# Eukaryotic translation initiation factor 3 subunit L (EIF3L), Oryctolagus cuniculus

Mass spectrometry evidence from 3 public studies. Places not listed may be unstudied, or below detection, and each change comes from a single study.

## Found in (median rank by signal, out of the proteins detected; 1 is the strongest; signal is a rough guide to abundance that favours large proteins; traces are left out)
  heart left ventricle | rank 1100 of 4300 (1 study)
  liver (Oryctolagus cuniculus with Rabbit haemorrhagic disease virus) | rank 650 of 1200 (1 study)

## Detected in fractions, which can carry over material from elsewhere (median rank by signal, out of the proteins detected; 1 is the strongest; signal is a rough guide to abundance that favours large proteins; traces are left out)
  brain, extracellular vesicles | rank 470 of 1600 (1 study)